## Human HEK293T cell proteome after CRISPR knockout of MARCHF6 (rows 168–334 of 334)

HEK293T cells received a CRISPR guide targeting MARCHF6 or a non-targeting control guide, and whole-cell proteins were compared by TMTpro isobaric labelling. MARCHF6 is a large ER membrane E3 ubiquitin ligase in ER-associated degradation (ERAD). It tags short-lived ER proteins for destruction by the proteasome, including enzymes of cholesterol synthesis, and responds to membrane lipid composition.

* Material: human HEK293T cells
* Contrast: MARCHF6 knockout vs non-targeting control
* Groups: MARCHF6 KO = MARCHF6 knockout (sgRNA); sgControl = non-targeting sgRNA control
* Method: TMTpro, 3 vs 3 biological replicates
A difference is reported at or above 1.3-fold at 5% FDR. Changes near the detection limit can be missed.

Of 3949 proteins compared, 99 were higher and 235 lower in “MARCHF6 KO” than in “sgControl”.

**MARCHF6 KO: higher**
gene name	protein	factor	replicates agreeing
DNAJC7	DnaJ homolog subfamily C member 7	1.3×	3/3
SLC30A6	Solute carrier family 30 (Zinc transporter), member 6, isoform CRA_b	1.3×	3/3
UBE4A	Ubiquitin conjugation factor E4 A	1.3×	3/3
RPS3	Small ribosomal subunit protein uS3	1.3×	3/3
EIF4G2	Eukaryotic translation initiation factor 4 gamma 2	1.3×	3/3
SEC24C	Protein transport protein Sec24C	1.3×	3/3
NAT14	Probable N-acetyltransferase 14	1.3×	3/3
BSDC1	BSD domain-containing protein 1	1.3×	3/3
CCT2	T-complex protein 1 subunit beta	1.3×	3/3
IP6K1	Inositol hexakisphosphate kinase 1	1.3×	3/3
SDF4	45 kDa calcium-binding protein	1.3×	3/3
FICD	Protein adenylyltransferase FICD	1.3×	3/3
MMGT1	ER membrane protein complex subunit 5	1.3×	3/3
NFKB2	Nuclear factor NF-kappa-B p100 subunit	1.3×	3/3
RPS16	Small ribosomal subunit protein uS9	1.3×	3/3
SARAF	Store-operated calcium entry-associated regulatory factor	1.3×	3/3

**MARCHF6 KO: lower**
symbol	description	factor	replicates agreeing
SCAMP2	Secretory carrier-associated membrane protein 2	1.5×	3/3
USP22	Ubiquitin carboxyl-terminal hydrolase 22	1.5×	3/3
SYP	Synaptophysin	1.5×	3/3
FOXC1	Forkhead box protein C1	1.5×	3/3
PODXL2	Podocalyxin-like protein 2	1.5×	3/3
CAV1	Caveolin-1	1.5×	3/3
VAMP2	Vesicle-associated membrane protein 2	1.5×	3/3
NFYA	Nuclear transcription factor Y subunit alpha	1.5×	3/3
MRC2	C-type mannose receptor 2	1.5×	3/3
DDX3X	ATP-dependent RNA helicase DDX3X	1.5×	3/3
NHERF2	Na(+)/H(+) exchange regulatory cofactor NHE-RF2	1.5×	3/3
GNA13	Guanine nucleotide-binding protein subunit alpha-13	1.5×	3/3
LYN	Tyrosine-protein kinase Lyn	1.5×	3/3
PIAS1	E3 SUMO-protein ligase PIAS1	1.5×	3/3
VAMP8	Vesicle-associated membrane protein 8	1.5×	3/3
ATP13A3	Polyamine-transporting ATPase 13A3	1.5×	3/3
BIVM-ERCC5	BIVM-ERCC5 readthrough	1.5×	3/3
ARL8B	ADP-ribosylation factor-like protein 8B	1.5×	3/3
RAP1BL	Ras-related protein Rap-1b-like protein	1.5×	3/3
TCF7	Transcription factor 7	1.5×	3/3
FBL	rRNA 2'-O-methyltransferase fibrillarin	1.5×	3/3
TRIM41	E3 ubiquitin-protein ligase TRIM41	1.5×	3/3
HELLS	Lymphoid-specific helicase	1.5×	3/3
RAB11FIP5	Rab11 family-interacting protein 5	1.5×	3/3
HEG1	Protein HEG homolog 1	1.4×	3/3
NBEAL2	Neurobeachin-like protein 2	1.4×	3/3
FRRS1	Ferric-chelate reductase 1	1.4×	3/3
MRFAP1	MORF4 family-associated protein 1	1.4×	3/3
ABHD17B	Alpha/beta hydrolase domain-containing protein 17B	1.4×	3/3
SCAMP4	Secretory carrier-associated membrane protein 4	1.4×	3/3
STXBP2	Syntaxin-binding protein 2	1.4×	3/3
HOXB9	Homeobox protein Hox-B9	1.4×	3/3
PARP1	Poly [ADP-ribose] polymerase 1	1.4×	3/3
AP2M1	AP-2 complex subunit mu	1.4×	3/3
ADGRE5	Adhesion G protein-coupled receptor E5	1.4×	3/3
EPS15	Epidermal growth factor receptor substrate 15	1.4×	3/3
MPG	DNA-3-methyladenine glycosylase	1.4×	3/3
TEDC2	Tubulin epsilon and delta complex protein 2	1.4×	3/3
GNG12	Guanine nucleotide-binding protein G(I)/G(S)/G(O) subunit gamma-12	1.4×	3/3
ZDHHC2	Palmitoyltransferase ZDHHC2	1.4×	3/3
HMGN1	Non-histone chromosomal protein HMG-14	1.4×	3/3
SLC2A3	Solute carrier family 2, facilitated glucose transporter member 3	1.4×	3/3
FAM76A	Protein FAM76A	1.4×	3/3
TSPAN3	Tetraspanin-3	1.4×	3/3
DAPK1	Death-associated protein kinase 1	1.4×	3/3
ABCG2	Broad substrate specificity ATP-binding cassette transporter ABCG2	1.4×	3/3
EPHA3	Ephrin type-A receptor 3	1.4×	3/3
GTF2B	Transcription initiation factor IIB	1.4×	3/3
EPHA2	Ephrin type-A receptor 2	1.4×	3/3
SSX2IP	Afadin- and alpha-actinin-binding protein	1.4×	3/3
PRKG2	cGMP-dependent protein kinase 2	1.4×	3/3
GNAI3	Guanine nucleotide-binding protein G(i) subunit alpha-3	1.4×	3/3
PTPRJ	Receptor-type tyrosine-protein phosphatase eta	1.4×	3/3
DNAJC5	DnaJ homolog subfamily C member 5	1.4×	3/3
GFOD1	Glucose-fructose oxidoreductase domain-containing protein 1	1.4×	3/3
ATP6V1B2	V-type proton ATPase subunit B, brain isoform	1.4×	3/3
DDX49	Probable ATP-dependent RNA helicase DDX49	1.4×	3/3
TRAPPC14	Trafficking protein particle complex subunit 14	1.4×	3/3
PPIL4	Peptidyl-prolyl cis-trans isomerase-like 4	1.4×	3/3
ANP32B	Acidic leucine-rich nuclear phosphoprotein 32 family member B	1.4×	3/3
SUSD5	Sushi domain-containing protein 5	1.4×	3/3
SMOC1	SPARC-related modular calcium-binding protein 1	1.4×	3/3
TMEM30A	Cell cycle control protein 50A	1.4×	3/3
ATP8A1	Phospholipid-transporting ATPase IA	1.4×	3/3
NSRP1	Nuclear speckle splicing regulatory protein 1	1.4×	3/3
ATP6V1C1	V-type proton ATPase subunit C 1	1.4×	3/3
CEMIP2	Cell surface hyaluronidase CEMIP2	1.4×	3/3
STX3	Syntaxin-3	1.4×	3/3
SKA1	Spindle and kinetochore-associated protein 1	1.4×	3/3
GNA11	Guanine nucleotide-binding protein subunit alpha-11	1.4×	3/3
LRP2	Low-density lipoprotein receptor-related protein 2	1.4×	3/3
MEAF6	Chromatin modification-related protein MEAF6	1.4×	3/3
ATP6V1D	V-type proton ATPase subunit D	1.4×	3/3
FAM32A	Protein FAM32A	1.4×	3/3
ARGLU1	Arginine and glutamate-rich protein 1	1.4×	3/3
ATP6V0A1	V-type proton ATPase 116 kDa subunit a 1	1.4×	3/3
GPM6A	Neuronal membrane glycoprotein M6-a	1.4×	3/3
SYTL4	Synaptotagmin-like protein 4	1.4×	3/3
CRACR2A	EF-hand calcium-binding domain-containing protein 4B	1.4×	3/3
KDM4B	Lysine-specific demethylase 4B	1.4×	3/3
AP2A1	AP-2 complex subunit alpha-1	1.4×	3/3
AKAP13	A-kinase anchor protein 13	1.4×	3/3
ALKBH2	DNA oxidative demethylase ALKBH2	1.4×	3/3
SLC1A1	Excitatory amino acid transporter 3	1.4×	3/3
CD320	CD320 antigen	1.4×	3/3
EVI5	Ecotropic viral integration site 5 protein homolog	1.4×	3/3
RRAS2	Ras-related protein R-Ras2	1.4×	3/3
ATP11B	Phospholipid-transporting ATPase IF	1.4×	3/3
SPECC1	Cytospin-B	1.4×	3/3
OSBPL11	Oxysterol-binding protein-related protein 11	1.4×	3/3
FARSA	Phenylalanine--tRNA ligase alpha subunit	1.4×	3/3
CCNYL1	Cyclin-Y-like protein 1	1.4×	3/3
RRAS	Ras-related protein R-Ras	1.4×	3/3
CDK17	Cyclin-dependent kinase 17	1.4×	3/3
KLF16	Krueppel-like factor 16	1.4×	3/3
SYT1	Synaptotagmin-1	1.4×	3/3
LAMTOR5	Ragulator complex protein LAMTOR5	1.4×	3/3
CCDC138	Coiled-coil domain-containing protein 138	1.4×	3/3
ULBP3	UL16-binding protein 3	1.4×	3/3
RAP2A	Ras-related protein Rap-2a	1.4×	3/3
SMO	Protein smoothened	1.4×	3/3
TRIM21	E3 ubiquitin-protein ligase TRIM21	1.4×	3/3
TTN	Titin	1.3×	3/3
LDAF1	Lipid droplet assembly factor 1	1.3×	3/3
ZDHHC20	Palmitoyltransferase ZDHHC20	1.3×	3/3
CENPM	Centromere protein M	1.3×	3/3
GOLGA7	Golgin subfamily A member 7	1.3×	3/3
MICALL1	MICAL-like protein 1	1.3×	3/3
PCM1	Pericentriolar material 1 protein	1.3×	3/3
PACC1	Proton-activated chloride channel	1.3×	3/3
CXADR	Coxsackievirus and adenovirus receptor	1.3×	3/3
SNAP47	Synaptosomal-associated protein 47	1.3×	3/3
RIOX2	Ribosomal oxygenase 2	1.3×	3/3
CCDC124	Coiled-coil domain-containing protein 124	1.3×	3/3
ATP11C	Phospholipid-transporting ATPase	1.3×	3/3
LANCL1	Glutathione S-transferase LANCL1	1.3×	3/3
RALA	Ras-related protein Ral-A	1.3×	3/3
GRWD1	Glutamate-rich WD repeat-containing protein 1	1.3×	3/3
SLC31A1	High affinity copper uptake protein 1	1.3×	3/3
AURKB	Aurora kinase B	1.3×	3/3
RAB11FIP4	Rab11 family-interacting protein 4	1.3×	3/3
DYNC2I1	Cytoplasmic dynein 2 intermediate chain 1	1.3×	3/3
ERCC3	General transcription and DNA repair factor IIH helicase/translocase subunit XPB	1.3×	3/3
USP39	Ubiquitin carboxyl-terminal hydrolase 39	1.3×	3/3
ADAM9	Disintegrin and metalloproteinase domain-containing protein 9	1.3×	3/3
RALGAPA2	Ral GTPase-activating protein subunit alpha-2	1.3×	3/3
ATP6V1A	V-type proton ATPase catalytic subunit A	1.3×	3/3
SLC9A6	Sodium/hydrogen exchanger	1.3×	3/3
FAM133B	Protein FAM133B	1.3×	3/3
SP1	Transcription factor Sp1	1.3×	3/3
SCPEP1	Retinoid-inducible serine carboxypeptidase	1.3×	3/3
PELO	Protein pelota homolog	1.3×	3/3
SYPL1	Synaptophysin-like protein 1	1.3×	3/3
CD58	Lymphocyte function-associated antigen 3	1.3×	3/3
STEAP3	Metalloreductase STEAP3	1.3×	3/3
RAP1A	Ras-related protein Rap-1A	1.3×	3/3
BCAR1	Breast cancer anti-estrogen resistance protein 1	1.3×	3/3
AP2B1	AP-2 complex subunit beta	1.3×	3/3
RAB43	Ras-related protein Rab-43	1.3×	3/3
RO60	RNA-binding protein RO60	1.3×	3/3
EMG1	Ribosomal RNA small subunit methyltransferase NEP1	1.3×	3/3
USP3	Ubiquitin carboxyl-terminal hydrolase 3	1.3×	3/3
TRIM3	Tripartite motif-containing protein 3	1.3×	3/3
PCMT1	Protein-L-isoaspartate(D-aspartate) O-methyltransferase	1.3×	3/3
GEN1	Flap endonuclease GEN homolog 1	1.3×	3/3
SERINC3	Serine incorporator 3	1.3×	3/3
FAM76B	Protein FAM76B	1.3×	3/3
TPP2	Tripeptidyl-peptidase 2	1.3×	3/3
GLIPR2	Golgi-associated plant pathogenesis-related protein 1	1.3×	3/3
ATP11A	Phospholipid-transporting ATPase	1.3×	3/3
AP1B1	AP-1 complex subunit beta-1	1.3×	3/3